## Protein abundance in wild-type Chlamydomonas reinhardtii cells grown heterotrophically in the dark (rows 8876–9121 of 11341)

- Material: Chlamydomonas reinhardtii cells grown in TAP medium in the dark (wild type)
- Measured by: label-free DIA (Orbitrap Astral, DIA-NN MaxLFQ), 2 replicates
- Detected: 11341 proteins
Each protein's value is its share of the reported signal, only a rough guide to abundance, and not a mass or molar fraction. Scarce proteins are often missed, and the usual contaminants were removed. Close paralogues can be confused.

gene	name	abundance (ppm)	detected_in
CHLRE_03g144607v5	EF-hand domain-containing protein	1.1	2/2
Cre01.g800006_4532.1.p		1.1	2/2
CHLRE_01g025600v5	Uncharacterized protein	1.1	2/2
CHLRE_08g362250v5	Uncharacterized protein	1.1	2/2
CHLRE_01g062537v5	LITAF domain-containing protein	1.1	2/2
CHLRE_09g397179v5	Uncharacterized protein	1.1	2/2
CHLRE_10g448300v5	Uncharacterized protein	1.1	2/2
CHLRE_07g342900v5	Aminoglycoside phosphotransferase domain-containing protein	1.1	2/2
CHLRE_05g240500v5	ZZ-type domain-containing protein	1.1	2/2
CHLRE_16g680678v5	ribonuclease Z	1.1	2/2
CHLRE_03g160750v5	Uncharacterized protein	1.1	2/2
CHLRE_06g256600v5	Nephrocystin 3-like N-terminal domain-containing protein	1.1	2/2
CHLRE_12g495350v5	Ig-like domain-containing protein	1.1	2/2
CHLRE_01g010050v5	Uncharacterized protein	1.1	2/2
CHLRE_01g042450v5	Right handed beta helix domain-containing protein	1.1	2/2
CHLRE_05g246200v5	Protein kinase domain-containing protein	1.1	2/2
Cre09.g801028_4532.1.p		1.1	2/2
CHLRE_04g217945v5	Fatty acid desaturase domain-containing protein	1.1	2/2
CHLRE_12g485350v5	Uncharacterized protein	1.1	2/2
CHLRE_02g095144v5	Uncharacterized protein	1.1	2/2
CHLRE_01g004651v5	Uncharacterized protein	1.1	2/2
CHLRE_01g047500v5	Uncharacterized protein	1.1	2/2
CHLRE_01g041950v5	Uncharacterized protein	1.1	2/2
CHLRE_16g692750v5	Uncharacterized protein	1.1	2/2
CHLRE_05g239250v5	U-box domain-containing protein	1.1	2/2
CHLRE_11g467706v5	histone deacetylase	1.1	2/2
CHLRE_13g582600v5	Uncharacterized protein	1.1	2/2
CHLRE_17g713600v5	Peptidase S8/S53 domain-containing protein	1.1	2/2
CHLRE_04g219550v5	Uncharacterized protein	1.1	2/2
Cre12.g494500_4532.1.p		1.1	2/2
CHLRE_10g421250v5	Exocyst subunit Exo70 family protein	1.1	2/2
CHLRE_09g394806v5	Uncharacterized protein	1.1	2/2
CHLRE_06g277150v5	Uncharacterized protein	1.1	2/2
CHLRE_08g378800v5	GATA-type domain-containing protein	1	2/2
CHLRE_03g204000v5	Uncharacterized protein	1	2/2
CHLRE_09g405650v5	Gem-associated protein 2	1	2/2
Cre09.g415500_4532.1.p		1	2/2
CHLRE_11g475432v5	Uncharacterized protein	1	2/2
CHLRE_11g475100v5	N-acetyltransferase domain-containing protein	1	2/2
CHLRE_12g549600v5	Tetratricopeptide repeat protein 5 OB fold domain-containing protein	1	2/2
CHLRE_16g656600v5	Thioredoxin domain-containing protein	1	2/2
CHLRE_14g626466v5	Protein kinase domain-containing protein	1	2/2
CHLRE_14g620200v5	Glycerophosphocholine acyltransferase 1	1	2/2
CHLRE_06g287176v5	Smr domain-containing protein	1	2/2
CHLRE_06g260650v5	DUF7796 domain-containing protein	1	2/2
CHLRE_06g295001v5	F-box domain-containing protein	1	2/2
Cre12.g801377_4532.1.p		1	1/2
CHLRE_01g031004v5	C3H1-type domain-containing protein	1	2/2
CHLRE_03g211185v5	F-box domain-containing protein	1	2/2
CHLRE_02g075600v5	DNA-directed RNA polymerase	1	2/2
CHLRE_03g144544v5	Uncharacterized protein	1	2/2
Cre09.g801034_4532.1.p		1	2/2
CHLRE_07g323000v5	DP1	1	2/2
CHLRE_09g409951v5	YqgF/RNase H-like domain-containing protein	1	2/2
CHLRE_03g163850v5	RING-type E3 ubiquitin transferase	1	2/2
CHLRE_06g303950v5	SGNH hydrolase-type esterase domain-containing protein	1	2/2
CHLRE_02g075200v5	Uncharacterized protein	1	2/2
CHLRE_09g402367v5	Ubiquitin-like domain-containing protein	1	2/2
CHLRE_14g616589v5	Uncharacterized protein	1	2/2
CHLRE_06g257300v5	Uncharacterized protein	1	2/2
CHLRE_33g758997v5	SAP domain-containing protein	1	2/2
CHLRE_03g203345v5	Uncharacterized protein	1	2/2
CHLRE_12g555300v5	Uncharacterized protein	1	2/2
CHLRE_10g435900v5	Uncharacterized protein	1	2/2
CHLRE_16g688901v5	guanylate cyclase	1	2/2
CHLRE_11g474700v5	Uncharacterized protein	1	2/2
Cre15.g801684_4532.1.p		1	2/2
CHLRE_07g325737v5	Uncharacterized protein	1	2/2
Cre09.g398102_4532.1.p		1	2/2
CHLRE_02g074250v5	Uncharacterized protein	1	2/2
CHLRE_10g460250v5	Glycosyl transferase CAP10 domain-containing protein	1	2/2
CHLRE_14g626950v5	Uncharacterized protein	1	2/2
CHLRE_16g692585v5	BACK domain-containing protein	1	2/2
CHLRE_15g636400v5	Derlin	1	2/2
CHLRE_03g169950v5	JmjC domain-containing protein	1	2/2
CHLRE_16g694750v5	Glycosyl transferase CAP10 domain-containing protein	1	2/2
CHLRE_07g321150v5	guanylate cyclase	1	2/2
CHLRE_02g074370v5	Non-specific serine/threonine protein kinase	1	2/2
CHLRE_08g368050v5	Methylated-DNA--protein-cysteine methyltransferase	1	2/2
CHLRE_16g682050v5	AAA+ ATPase domain-containing protein	1	2/2
CHLRE_12g515000v5	F-box domain-containing protein	1	2/2
CHLRE_09g386737v5	Glycosyltransferase family 92 protein	1	2/2
CHLRE_02g112550v5	ABC transporter domain-containing protein	1	1/2
CHLRE_17g711457v5	Uncharacterized protein	1	2/2
CHLRE_12g549650v5	Uncharacterized protein	1	2/2
CHLRE_04g224200v5	Uncharacterized protein	1	2/2
CHLRE_01g037000v5	Carboxypeptidase	1	2/2
CHLRE_12g549250v5	U-box domain-containing protein	1	2/2
CHLRE_03g161100v5	Uncharacterized protein	1	2/2
CHLRE_10g434700v5	Uncharacterized protein	1	2/2
CHLRE_04g216050v5	Leucine-rich repeat-containing N-terminal plant-type domain-containing protein	1	2/2
CHLRE_06g273350v5	N-acetyltransferase domain-containing protein	1	2/2
CHLRE_16g686400v5	Amine oxidase domain-containing protein	1	2/2
CHLRE_16g648451v5	Pherophorin domain-containing protein	1	2/2
CHLRE_07g348550v5	Fungal lipase-type domain-containing protein	1	2/2
CHLRE_07g323700v5	Uncharacterized protein	1	2/2
CHLRE_06g255200v5	C-type lectin domain-containing protein	1	2/2
CHLRE_10g464264v5	N-acetyltransferase domain-containing protein	1	2/2
CHLRE_13g565700v5	Uncharacterized protein	1	2/2
CHLRE_01g007811v5	Uncharacterized protein	1	2/2
CHLRE_12g548500v5	Nucleotide-diphospho-sugar transferase domain-containing protein	0.99	2/2
CHLRE_03g146067v5	Protein kinase domain-containing protein	0.99	2/2
CHLRE_16g681301v5	Uncharacterized protein	0.99	2/2
CHLRE_05g234400v5	ABC transporter domain-containing protein	0.99	2/2
CHLRE_13g607100v5	Guanylate cyclase domain-containing protein	0.99	2/2
CHLRE_12g498650v5	Protein kinase domain-containing protein	0.99	2/2
CHLRE_03g203121v5	Uncharacterized protein	0.99	2/2
CHLRE_10g430050v5	E2 ubiquitin-conjugating enzyme	0.99	2/2
CHLRE_08g385600v5	Uncharacterized protein	0.99	2/2
CHLRE_05g233600v5	[RNA-polymerase]-subunit kinase	0.99	2/2
CHLRE_16g694450v5	J domain-containing protein	0.99	2/2
CHLRE_17g704750v5	phytol kinase	0.99	2/2
CHLRE_01g035800v5	Uncharacterized protein	0.99	2/2
CHLRE_06g279600v5	Uncharacterized protein	0.98	2/2
CHLRE_01g040379v5	AAA+ ATPase domain-containing protein	0.98	2/2
CHLRE_08g377900v5	Uncharacterized protein	0.98	2/2
CHLRE_12g531250v5	FAD-binding domain-containing protein	0.98	2/2
CHLRE_06g296150v5	ATP-dependent DNA helicase	0.98	2/2
CHLRE_12g499250v5	PDEase domain-containing protein	0.98	2/2
CHLRE_06g303800v5	Uncharacterized protein	0.98	2/2
CHLRE_14g626000v5	Auxin efflux carrier component	0.98	2/2
CHLRE_08g385000v5	Protein kinase domain-containing protein	0.98	2/2
CHLRE_03g146867v5	Heterokaryon incompatibility domain-containing protein	0.98	2/2
CHLRE_07g319350v5	Protein kinase domain-containing protein	0.98	2/2
CHLRE_03g143787v5	Uncharacterized protein	0.97	2/2
CHLRE_01g032900v5	Uncharacterized protein	0.97	2/2
CHLRE_03g157050v5	Uncharacterized protein	0.97	2/2
CHLRE_08g379050v5	HIT-type domain-containing protein	0.97	2/2
CHLRE_06g287550v5	Uncharacterized protein	0.97	2/2
Cre01.g019750_4532.1.p		0.97	2/2
CHLRE_13g584200v5	Uncharacterized protein	0.97	2/2
Cre15.g801725_4532.1.p		0.97	2/2
CHLRE_12g513300v5	Uncharacterized protein	0.97	2/2
CHLRE_09g406851v5	CDC20/Fizzy WD40 domain-containing protein	0.97	2/2
CHLRE_02g083450v5	FAD-binding domain-containing protein	0.97	2/2
CHLRE_14g614200v5	Uncharacterized protein	0.97	2/2
CHLRE_13g572750v5	Amine oxidase	0.97	2/2
CHLRE_06g302050v5	Glycosyl transferase 48 domain-containing protein	0.96	2/2
CHLRE_14g609700v5	DOMON domain-containing protein	0.96	2/2
CHLRE_12g559900v5	Uncharacterized protein	0.96	2/2
CHLRE_01g055250v5	Uncharacterized protein	0.96	2/2
CHLRE_06g278179v5	Uncharacterized protein	0.96	2/2
CHLRE_06g311650v5	Uncharacterized protein	0.96	2/2
CHLRE_11g479000v5	Guanylate cyclase domain-containing protein	0.96	2/2
CHLRE_08g368350v5	Centrosomal protein of 162 kDa	0.96	2/2
CHLRE_02g117000v5	Guanylate cyclase domain-containing protein	0.96	2/2
CHLRE_09g412500v5	Uncharacterized protein	0.96	2/2
CHLRE_01g007901v5	Multidrug and toxic compound extrusion protein	0.96	2/2
CHLRE_02g119651v5	Prolyl 4-hydroxylase alpha subunit domain-containing protein	0.96	2/2
CHLRE_06g259950v5	Uncharacterized protein	0.96	2/2
CHLRE_09g414900v5	EGF-like domain-containing protein	0.96	2/2
CHLRE_03g169800v5	Uncharacterized protein	0.96	2/2
CHLRE_06g270250v5	Uncharacterized protein	0.96	2/2
CHLRE_13g592550v5	Fe2OG dioxygenase domain-containing protein	0.96	2/2
CHLRE_12g518772v5	RRM domain-containing protein	0.96	2/2
CHLRE_05g233650v5	PAS domain-containing protein	0.96	2/2
CHLRE_12g541300v5	AAA+ ATPase domain-containing protein	0.95	2/2
CHLRE_11g467670v5	Glycosyl transferase CAP10 domain-containing protein	0.95	2/2
CHLRE_02g142700v5	RING-type domain-containing protein	0.95	2/2
CHLRE_04g217912v5	Protein N-terminal glutamine amidohydrolase	0.95	2/2
CHLRE_02g082050v5	Coiled-coil domain-containing protein 130	0.95	2/2
CHLRE_09g390541v5	Serine aminopeptidase S33 domain-containing protein	0.95	2/2
CHLRE_01g052550v5	MYND-type domain-containing protein	0.95	2/2
CHLRE_06g280227v5	Uncharacterized protein	0.95	2/2
CHLRE_07g345050v5	SBP-type domain-containing protein	0.95	2/2
CHLRE_01g055428v5	EF-hand domain-containing protein	0.95	2/2
CHLRE_04g213150v5	Protein DETOXIFICATION	0.95	2/2
CHLRE_03g197200v5	Uncharacterized protein	0.95	2/2
CHLRE_17g733800v5	PHD-type domain-containing protein	0.95	2/2
CHLRE_16g679650v5	Calponin-homology (CH) domain-containing protein	0.94	2/2
CHLRE_12g497250v5	Calponin-homology (CH) domain-containing protein	0.94	2/2
CHLRE_06g258000v5	Folate receptor-like domain-containing protein	0.94	2/2
CHLRE_14g617350v5	Uncharacterized protein	0.94	2/2
CHLRE_16g669900v5	Uncharacterized protein	0.94	2/2
CHLRE_01g010150v5	Uncharacterized protein	0.94	2/2
CHLRE_03g195950v5	Protein kinase domain-containing protein	0.94	2/2
CHLRE_52g761647v5	Uncharacterized protein	0.94	2/2
CHLRE_01g044300v5	PBP domain-containing protein	0.94	1/2
CHLRE_03g174950v5	sn-1-specific diacylglycerol lipase	0.94	2/2
CHLRE_10g449600v5	Sepiapterin reductase	0.94	2/2
CHLRE_01g027900v5	HVA22-like protein	0.94	2/2
CHLRE_03g167000v5	UBC core domain-containing protein	0.94	2/2
CHLRE_01g044350v5	Receptor ligand binding region domain-containing protein	0.94	2/2
CHLRE_17g745597v5	Histone-lysine N-methyltransferase NSD-like PHD zinc finger domain-containing protein	0.94	2/2
CHLRE_07g355850v5	Uncharacterized protein	0.94	2/2
CHLRE_10g455350v5	Ion transport domain-containing protein	0.94	2/2
Cre17.g700950_4532.1.p		0.94	1/2
CHLRE_07g321800v5	Uncharacterized protein	0.94	2/2
CHLRE_01g005600v5	2Fe-2S ferredoxin-type domain-containing protein	0.94	2/2
CHLRE_17g740850v5	Uncharacterized protein	0.93	2/2
CHLRE_04g226100v5	Uncharacterized protein	0.93	2/2
CHLRE_12g524650v5	Deacetylase sirtuin-type domain-containing protein	0.93	2/2
CHLRE_02g113751v5	Glycosyltransferase 2-like domain-containing protein	0.93	2/2
CHLRE_08g384550v5	Uncharacterized protein	0.93	2/2
CHLRE_09g395288v5	Citrate transporter-like domain-containing protein	0.93	2/2
CHLRE_08g361150v5	Glycosyl transferase CAP10 domain-containing protein	0.93	2/2
CHLRE_04g213350v5	Uncharacterized protein	0.93	2/2
CHLRE_02g109000v5	RING-type E3 ubiquitin transferase	0.93	2/2
CHLRE_16g684155v5	Sister chromatid cohesion protein DCC1	0.93	2/2
CHLRE_07g353350v5	Transcription initiation factor TFIID subunit 9	0.93	2/2
CHLRE_10g462100v5	Uncharacterized protein	0.93	2/2
CHLRE_16g663700v5	BFN domain-containing protein	0.93	2/2
CHLRE_03g179500v5	Uncharacterized protein	0.92	2/2
CHLRE_14g619500v5	MYND-type domain-containing protein	0.92	2/2
CHLRE_03g203300v5	Uncharacterized protein	0.92	2/2
CHLRE_10g420000v5	Uncharacterized protein	0.92	2/2
CHLRE_03g202875v5	Uncharacterized protein	0.92	2/2
CHLRE_07g350600v5	BTB domain-containing protein	0.92	2/2
Cre17.g802085_4532.1.p		0.92	2/2
Cre17.g802083_4532.1.p		0.92	2/2
CHLRE_12g497950v5	Uncharacterized protein	0.92	2/2
Cre10.g801104_4532.1.p		0.92	2/2
CHLRE_16g691327v5	Uncharacterized protein	0.92	2/2
CHLRE_04g214545v5	Uncharacterized protein	0.92	2/2
CHLRE_11g481300v5	Uncharacterized protein	0.92	2/2
CHLRE_07g342850v5	ODAD1 central coiled coil region domain-containing protein	0.91	2/2
CHLRE_13g572150v5	N-alpha-acetyltransferase 60	0.91	2/2
CHLRE_12g550152v5	Chromatin assembly factor 1 subunit A dimerization domain-containing protein	0.91	2/2
CHLRE_02g102750v5	Uncharacterized protein	0.91	2/2
CHLRE_03g202600v5	EF-hand domain-containing protein	0.91	2/2
CHLRE_08g363450v5	SAP domain-containing protein	0.91	2/2
CHLRE_06g278102v5	Uncharacterized protein	0.91	2/2
CHLRE_01g052500v5	Uncharacterized protein	0.91	2/2
CHLRE_10g453707v5	Uncharacterized protein	0.91	2/2
CHLRE_16g654992v5	tRNA:m(4)X modification enzyme TRM13	0.91	2/2
CHLRE_07g327700v5	protein S-acyltransferase	0.91	2/2
CHLRE_12g509100v5	Uncharacterized protein	0.9	2/2
CHLRE_06g295200v5	Uncharacterized protein	0.9	2/2
CHLRE_09g402400v5	Uncharacterized protein	0.9	2/2
CHLRE_01g022800v5	Uncharacterized protein	0.9	2/2
CHLRE_01g045601v5	Uncharacterized protein	0.9	2/2
CHLRE_09g409600v5	Uncharacterized protein	0.9	2/2
CHLRE_15g634650v5	Uncharacterized protein	0.9	2/2
CHLRE_13g590850v5	Uncharacterized protein	0.9	2/2
CHLRE_08g382560v5	EGF-like domain-containing protein	0.9	2/2
CHLRE_10g432301v5	Uncharacterized protein	0.9	2/2
CHLRE_06g311950v5	EGF-like domain-containing protein	0.9	2/2
CHLRE_07g341950v5	Uncharacterized protein	0.9	2/2
CHLRE_07g315500v5	F-box domain-containing protein	0.89	2/2
CHLRE_07g339100v5	Protein kinase domain-containing protein	0.89	2/2
CHLRE_02g090750v5	Transcription factor Iwr1 domain-containing protein	0.89	2/2
Cre08.g372900_4532.1.p		0.89	2/2
CHLRE_09g397031v5	Cytochrome P450, CYP711 clan	0.89	2/2
CHLRE_06g258200v5	PHD-type domain-containing protein	0.89	2/2
Cre07.g800767_4532.1.p		0.89	2/2
CHLRE_10g418000v5	Uncharacterized protein	0.89	2/2